Rat maternal liver metabolites at involution day 6 versus lactation day 10

After lactation the enlarged maternal rat liver shrinks back toward its pre-pregnancy size, a process called involution. This comparison sets liver on day 6 of involution against liver at lactation day 10. Polar extracts were analysed by reversed-phase LC-MS in positive ion mode.

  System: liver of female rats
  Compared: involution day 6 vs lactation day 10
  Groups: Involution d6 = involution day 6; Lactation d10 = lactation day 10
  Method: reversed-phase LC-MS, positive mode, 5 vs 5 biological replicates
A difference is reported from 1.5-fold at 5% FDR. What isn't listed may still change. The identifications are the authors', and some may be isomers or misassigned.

Of 142 compounds tested, 5 were higher and 12 lower in “Involution d6” than in “Lactation d10”.

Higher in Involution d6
Metabolite	Fold change	Same direction in	q
21-Hydroxypregnenolone	2.9×	5/5	0.03
gamma-Glutamylputrescine	2.5×	5/5	0.03
CAR 3:0	2.2×	5/5	0.01
N6-Methyllysine	1.9×	5/5	0.04
Threonine	1.8×	5/5	0.01

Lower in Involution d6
Molecule	Fold change	Same direction in	q
gamma-Glutamyl peptide	18×	3/3	0.005
Adenylyl sulfate	2.9×	4/4	0.03
Methionine sulfoxide	2.4×	5/5	0.03
N-Myristoylethanolamine	2.3×	5/5	0.03
Spermine	2.1×	5/5	0.05
Homocitrulline	1.8×	5/5	0.04
N5-Methylglutamine	1.7×	5/5	0.03
Ribitol 5-phosphate	1.7×	5/5	0.04
N-Acetylornithine	1.7×	5/5	0.005
Arabinose	1.6×	5/5	0.05
Proline	1.6×	5/5	0.03
Valine	1.6×	5/5	0.04

Most of these differences separate the lactating liver from every other stage, including the never-pregnant and pregnant states, rather than being specific to involution. For example, propionylcarnitine (CAR 3:0) is at its lowest and N-myristoylethanolamine at its highest during lactation.